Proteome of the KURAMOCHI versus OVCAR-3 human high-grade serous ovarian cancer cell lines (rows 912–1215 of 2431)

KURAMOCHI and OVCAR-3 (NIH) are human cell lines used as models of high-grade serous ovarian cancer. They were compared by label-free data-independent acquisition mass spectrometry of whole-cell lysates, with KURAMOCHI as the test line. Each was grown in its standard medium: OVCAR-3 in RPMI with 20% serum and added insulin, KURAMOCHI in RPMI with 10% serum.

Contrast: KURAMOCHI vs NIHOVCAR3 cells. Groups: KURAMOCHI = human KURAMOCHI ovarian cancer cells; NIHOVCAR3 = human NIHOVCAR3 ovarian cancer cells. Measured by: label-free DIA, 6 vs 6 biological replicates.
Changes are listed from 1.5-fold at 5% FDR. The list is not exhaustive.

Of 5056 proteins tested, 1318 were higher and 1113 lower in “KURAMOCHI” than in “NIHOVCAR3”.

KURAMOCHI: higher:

| gene name | fold | same direction in |
| --- | --- | --- |
| ECE1 | 2.8x | 6/6 |
| PLCG1 | 2.8x | 6/6 |
| CAPZB | 2.8x | 6/6 |
| TMEM126A | 2.8x | 6/6 |
| SLC25A24 | 2.8x | 6/6 |
| POFUT1 | 2.8x | 6/6 |
| LYPLA2 | 2.8x | 6/6 |
| COTL1 | 2.8x | 6/6 |
| GSN | 2.8x | 6/6 |
| HADH | 2.8x | 6/6 |
| PAFAH1B2 | 2.8x | 6/6 |
| PHACTR4 | 2.8x | 6/6 |
| DCAF6 | 2.8x | 6/6 |
| SEC23A | 2.8x | 6/6 |
| BCKDHB | 2.8x | 6/6 |
| MPC2 | 2.8x | 6/6 |
| CLIC4 | 2.8x | 6/6 |
| SCCPDH | 2.8x | 6/6 |
| CFDP1 | 2.8x | 6/6 |
| MAPKAPK2/MAPKAPK3 | 2.8x | 6/6 |
| NCDN | 2.8x | 6/6 |
| AKAP12 | 2.8x | 6/6 |
| ASL | 2.8x | 6/6 |
| HP1BP3 | 2.8x | 6/6 |
| PCCB | 2.8x | 6/6 |
| AP2M1 | 2.7x | 6/6 |
| SLC2A1 | 2.7x | 6/6 |
| ACTG1 | 2.7x | 6/6 |
| NEU1 | 2.7x | 6/6 |
| NES | 2.7x | 6/6 |
| C11orf54 | 2.7x | 6/6 |
| SFXN3 | 2.7x | 6/6 |
| CCN2 | 2.7x | 6/6 |
| TOR1AIP1 | 2.7x | 6/6 |
| SPRYD4 | 2.7x | 6/6 |
| NDUFAF7 | 2.7x | 6/6 |
| LIMS1 | 2.7x | 6/6 |
| MYL6 | 2.7x | 6/6 |
| CUTA | 2.7x | 6/6 |
| IRGQ | 2.7x | 6/6 |
| PLS3 | 2.7x | 6/6 |
| PARD3 | 2.7x | 6/6 |
| S100A10 | 2.7x | 6/6 |
| ACSF2 | 2.7x | 6/6 |
| FXR2 | 2.7x | 6/6 |
| FLOT1 | 2.7x | 6/6 |
| NVL | 2.7x | 6/6 |
| CRK | 2.7x | 6/6 |
| ISCA1 | 2.7x | 6/6 |
| ACLY | 2.7x | 6/6 |
| EHBP1 | 2.7x | 6/6 |
| LNPK | 2.7x | 6/6 |
| HSDL1 | 2.6x | 6/6 |
| ERI3 | 2.6x | 6/6 |
| PITHD1 | 2.6x | 6/6 |
| RETREG3 | 2.6x | 6/6 |
| HAGH | 2.6x | 6/6 |
| BPNT1 | 2.6x | 6/6 |
| TMUB1 | 2.6x | 6/6 |
| CLTB | 2.6x | 6/6 |
| ACTN4 | 2.6x | 6/6 |
| KCT2 | 2.6x | 6/6 |
| ACTB/ACTG1 | 2.6x | 6/6 |
| SPNS1 | 2.6x | 6/6 |
| CYC1 | 2.6x | 6/6 |
| HELZ2 | 2.6x | 6/6 |
| SP100 | 2.6x | 6/6 |
| LAMA5 | 2.6x | 6/6 |
| ABI1 | 2.6x | 6/6 |
| SND1 | 2.6x | 6/6 |
| STXBP1 | 2.6x | 6/6 |
| MYH9 | 2.6x | 6/6 |
| PEBP1 | 2.6x | 6/6 |
| ZHX1 | 2.6x | 6/6 |
| RABEP1 | 2.6x | 6/6 |
| NXN | 2.6x | 6/6 |
| SQLE | 2.6x | 6/6 |
| RALB | 2.6x | 6/6 |
| UQCC2 | 2.5x | 6/6 |
| ARHGEF1 | 2.5x | 6/6 |
| IKBIP | 2.5x | 6/6 |
| PML | 2.5x | 6/6 |
| PAPSS1 | 2.5x | 6/6 |
| EPB41L2 | 2.5x | 6/6 |
| FERMT2 | 2.5x | 6/6 |
| CAPZA1 | 2.5x | 6/6 |
| COG5 | 2.5x | 6/6 |
| XPO4 | 2.5x | 6/6 |
| COG7 | 2.5x | 6/6 |
| DERL2 | 2.5x | 6/6 |
| GALT | 2.5x | 6/6 |
| AHDC1 | 2.5x | 6/6 |
| FKBP5 | 2.5x | 6/6 |
| GBE1 | 2.5x | 6/6 |
| UQCRQ | 2.5x | 6/6 |
| MRPS33 | 2.5x | 6/6 |
| SH3BGRL | 2.5x | 6/6 |
| TOMM40 | 2.5x | 6/6 |
| TRAP1 | 2.5x | 6/6 |
| NEK7 | 2.5x | 6/6 |
| APIP | 2.5x | 6/6 |
| SUMF2 | 2.5x | 6/6 |
| TBCEL | 2.5x | 6/6 |
| BAX | 2.5x | 6/6 |
| MT-CO2 | 2.5x | 6/6 |
| PTMS | 2.5x | 6/6 |
| COL26A1 | 2.5x | 6/6 |
| LAMB1 | 2.5x | 6/6 |
| H6PD | 2.5x | 6/6 |
| RPA1 | 2.5x | 6/6 |
| COG6 | 2.5x | 6/6 |
| ASRGL1 | 2.5x | 6/6 |
| ARMT1 | 2.5x | 6/6 |
| AKR1A1 | 2.5x | 6/6 |
| RDX | 2.5x | 6/6 |
| UQCRB | 2.5x | 6/6 |
| UQCRC2 | 2.5x | 6/6 |
| GUSB | 2.4x | 6/6 |
| UBE2H | 2.4x | 6/6 |
| PTGFRN | 2.4x | 6/6 |
| EPPK1 | 2.4x | 6/6 |
| PEX19 | 2.4x | 6/6 |
| DNAJB6 | 2.4x | 6/6 |
| PDHA1 | 2.4x | 6/6 |
| SOD2 | 2.4x | 6/6 |
| STX5 | 2.4x | 6/6 |
| MAP2 | 2.4x | 6/6 |
| HDLBP | 2.4x | 6/6 |
| ELOC | 2.4x | 6/6 |
| PAFAH1B3 | 2.4x | 6/6 |
| THEM6 | 2.4x | 6/6 |
| ARHGAP17 | 2.4x | 6/6 |
| PRXL2A | 2.4x | 6/6 |
| FKBP2 | 2.4x | 6/6 |
| AGL | 2.4x | 6/6 |
| CPOX | 2.4x | 6/6 |
| STMN1 | 2.4x | 6/6 |
| TOMM34 | 2.4x | 6/6 |
| PGM3 | 2.4x | 6/6 |
| IFT25 | 2.4x | 6/6 |
| ABLIM1 | 2.4x | 6/6 |
| AP2A1 | 2.4x | 6/6 |
| PRAF2 | 2.4x | 6/6 |
| MUC1 | 2.4x | 6/6 |
| GCLM | 2.4x | 6/6 |
| CCDC134 | 2.4x | 6/6 |
| IDH3G | 2.4x | 6/6 |
| VAMP3 | 2.4x | 6/6 |
| CEP170 | 2.4x | 6/6 |
| SH3GLB1 | 2.4x | 6/6 |
| CYB5R1 | 2.4x | 6/6 |
| BDH2 | 2.4x | 6/6 |

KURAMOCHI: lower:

| gene name | fold | same direction in |
| --- | --- | --- |
| CRNKL1 | 2.4x | 6/6 |
| NOL6 | 2.4x | 6/6 |
| BMS1 | 2.4x | 6/6 |
| CBLB | 2.4x | 5/5 |
| IPO11 | 2.4x | 6/6 |
| MT-ND5 | 2.4x | 5/5 |
| CDKN2AIP | 2.4x | 6/6 |
| CTSB | 2.4x | 6/6 |
| PDCD11 | 2.4x | 6/6 |
| IPO8 | 2.4x | 6/6 |
| COMTD1 | 2.4x | 5/5 |
| CPSF3 | 2.4x | 6/6 |
| ELP2 | 2.4x | 6/6 |
| LTBP1 | 2.4x | 5/5 |
| GPHN | 2.4x | 6/6 |
| UBE2R2 | 2.4x | 5/5 |
| ARMCX3 | 2.4x | 6/6 |
| SLFN5 | 2.4x | 5/5 |
| LEO1 | 2.4x | 6/6 |
| NOP2 | 2.4x | 6/6 |
| PPP4R3A | 2.4x | 6/6 |
| WDR75 | 2.4x | 6/6 |
| APOOL | 2.4x | 6/6 |
| USP16 | 2.4x | 3/3 |
| NDC80 | 2.4x | 6/6 |
| VPS35L | 2.4x | 2/2 |
| GNPDA2 | 2.4x | 5/5 |
| NAA50 | 2.4x | 6/6 |
| MISP | 2.4x | 6/6 |
| PAXX | 2.3x | 6/6 |
| GCN1 | 2.3x | 6/6 |
| ALYREF | 2.3x | 6/6 |
| GLA | 2.3x | 6/6 |
| PRMT3 | 2.3x | 6/6 |
| YTHDC2 | 2.3x | 3/3 |
| UGDH | 2.3x | 6/6 |
| RRP7A | 2.3x | 5/5 |
| CDK11B/CDK11A | 2.3x | 6/6 |
| SAAL1 | 2.3x | 3/3 |
| TRMT6 | 2.3x | 6/6 |
| THOC5 | 2.3x | 5/5 |
| DTX3L | 2.3x | 6/6 |
| NOLC1 | 2.3x | 6/6 |
| ERI1 | 2.3x | 3/3 |
| CD2AP | 2.3x | 6/6 |
| NDUFA8 | 2.3x | 6/6 |
| POLR1F | 2.3x | 3/3 |
| CASP2 | 2.3x | 4/4 |
| RAB3A | 2.3x | 5/5 |
| CTBP2 | 2.3x | 6/6 |
| BTAF1 | 2.3x | 6/6 |
| URB1 | 2.3x | 3/3 |
| RRP8 | 2.3x | 6/6 |
| ARPC5L | 2.3x | 6/6 |
| FDPS | 2.3x | 6/6 |
| RIF1 | 2.3x | 6/6 |
| HSPA6 | 2.3x | 6/6 |
| CGN | 2.3x | 6/6 |
| NUSAP1 | 2.3x | 3/3 |
| NDUFS7 | 2.3x | 6/6 |
| MED12 | 2.3x | 4/4 |
| PLK1 | 2.3x | 5/5 |
| WDR43 | 2.3x | 6/6 |
| CTDP1 | 2.3x | 2/2 |
| PIK3R4 | 2.2x | 6/6 |
| RPL7L1 | 2.2x | 6/6 |
| DDX56 | 2.2x | 6/6 |
| VPS26C | 2.2x | 4/4 |
| ASPSCR1 | 2.2x | 6/6 |
| IFT27 | 2.2x | 5/5 |
| ISY1 | 2.2x | 6/6 |
| VDAC3 | 2.2x | 6/6 |
| NUDT2 | 2.2x | 6/6 |
| CPSF2 | 2.2x | 6/6 |
| YES1 | 2.2x | 5/5 |
| EIF5 | 2.2x | 6/6 |
| INTS2 | 2.2x | 5/5 |
| ADAM10 | 2.2x | 6/6 |
| DHFR | 2.2x | 6/6 |
| NPM3 | 2.2x | 6/6 |
| FSD1 | 2.2x | 5/5 |
| RIOX2 | 2.2x | 6/6 |
| HNRNPH3 | 2.2x | 6/6 |
| RIOX1 | 2.2x | 5/5 |
| PSMG1 | 2.2x | 6/6 |
| TRIM3 | 2.2x | 2/2 |
| TP53I3 | 2.2x | 6/6 |
| CEP131 | 2.2x | 6/6 |
| UBA5 | 2.2x | 6/6 |
| DDI2 | 2.2x | 6/6 |
| GINS3 | 2.2x | 6/6 |
| SYNGR2 | 2.2x | 6/6 |
| NFXL1 | 2.2x | 6/6 |
| CDH3 | 2.2x | 3/3 |
| ADARB1 | 2.2x | 4/4 |
| UBE3A | 2.2x | 5/5 |
| ANP32A | 2.2x | 6/6 |
| RPS19BP1 | 2.2x | 6/6 |
| HSPA1A/HSPA1B | 2.2x | 6/6 |
| COMMD4 | 2.2x | 6/6 |
| TNPO1 | 2.2x | 6/6 |
| INTS3 | 2.2x | 6/6 |
| THADA | 2.2x | 6/6 |
| DCK | 2.2x | 6/6 |
| STAG2 | 2.2x | 6/6 |
| PIN4 | 2.2x | 6/6 |
| SMCHD1 | 2.2x | 6/6 |
| FDFT1 | 2.2x | 6/6 |
| CALCOCO1 | 2.2x | 2/2 |
| EIF1 | 2.2x | 6/6 |
| FYCO1 | 2.2x | 5/5 |
| SLX9 | 2.2x | 5/5 |
| TARBP2 | 2.2x | 5/5 |
| TUBB3 | 2.2x | 6/6 |
| AAMDC | 2.2x | 6/6 |
| KNTC1 | 2.2x | 6/6 |
| AATF | 2.2x | 6/6 |
| UBR1 | 2.2x | 5/5 |
| CLP1 | 2.2x | 6/6 |
| NOP16 | 2.2x | 5/5 |
| LUC7L | 2.2x | 6/6 |
| DNAJC7 | 2.2x | 6/6 |
| RRM1 | 2.2x | 6/6 |
| BRI3BP | 2.2x | 6/6 |
| NDUFA13 | 2.2x | 6/6 |
| BAIAP2L1 | 2.2x | 6/6 |
| RBM34 | 2.2x | 6/6 |
| GTF2E2 | 2.2x | 5/5 |
| TAF15 | 2.2x | 6/6 |
| MKI67 | 2.2x | 6/6 |
| DNASE2 | 2.2x | 6/6 |
| SLC38A1 | 2.2x | 5/5 |
| GLRX3 | 2.2x | 6/6 |
| KIF2A | 2.2x | 6/6 |
| BRAT1 | 2.2x | 3/3 |
| ELMOD2 | 2.2x | 6/6 |
| ATP6V1D | 2.2x | 6/6 |
| UTP18 | 2.2x | 6/6 |
| AFG2A | 2.2x | 6/6 |
| DDX54 | 2.2x | 5/5 |
| FNBP4 | 2.2x | 5/5 |
| CDKN2A | 2.1x | 6/6 |
| ATP6V0A2 | 2.1x | 5/5 |
| UPF3B | 2.1x | 6/6 |
| HEXB | 2.1x | 6/6 |
| HNRNPF | 2.1x | 6/6 |
| VANGL1 | 2.1x | 4/4 |
| COL6A3 | 2.1x | 2/2 |
| ATAD1 | 2.1x | 6/6 |
| USP8 | 2.1x | 6/6 |
| CHM | 2.1x | 4/4 |
| GCA | 2.1x | 6/6 |